Title: LDO45 Lipid droplet organization protein LDO45, Saccharomyces cerevisiae

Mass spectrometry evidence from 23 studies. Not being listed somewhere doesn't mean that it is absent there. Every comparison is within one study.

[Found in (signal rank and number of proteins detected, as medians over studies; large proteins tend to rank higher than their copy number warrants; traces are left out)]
meiotic cells: rank 980 of 2600 (1 study)
cultured cells: rank 2100 of 4000 (15 studies, middle half 1900 to 2500)

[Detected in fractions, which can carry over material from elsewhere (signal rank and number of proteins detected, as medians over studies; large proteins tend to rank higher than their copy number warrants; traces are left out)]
cultured cells, vacuoles: rank 520 of 2100 (1 study)

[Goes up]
diploid SK1 budding yeast cells; 5 h vs 0 h in sporulation medium: 2.2× (n=3)
diploid SK1 budding yeast cells; 10 h vs 0 h in sporulation medium: 4.1× (n=3)
mitochondria isolated from Saccharomyces cerevisiae YPH499 cells; Sam37 S194E,S199E,T201E phosphomimetic mutant vs wild type, both at 37 °C: 1.8× (n=4)

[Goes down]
chromatin fraction of alpha-factor G1-arrested Saccharomyces cerevisiae cells; Zeocin vs untreated, in wild-type cells: 1.6× (n=3)
Saccharomyces cerevisiae W303-derived yeast cells; atg13 deletion vs wild type, both under nitrogen starvation: 1.9× (n=3)
clarified lysate of Saccharomyces cerevisiae BY4742 cells from log-phase culture; desiccated and rehydrated soluble fraction vs total lysate: 7.9× (n=3)

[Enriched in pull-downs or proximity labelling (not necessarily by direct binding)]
streptavidin pull-downs from Saccharomyces cerevisiae cells overexpressing Pex3 under the TEF1 promoter, grown in YPAD with biotin; Pex3-TurboID pull-down vs control without TurboID, both with 100 µM biotin for 3 h: quantified only in Pex3-TurboID (n=3)

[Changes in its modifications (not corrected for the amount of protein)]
S14 phosphorylation (P40218): Saccharomyces cerevisiae cells grown in synthetic dextrose complete medium; rapamycin for 1 h vs untreated, in npr1 deletion cells: 1.8× lower (n=3)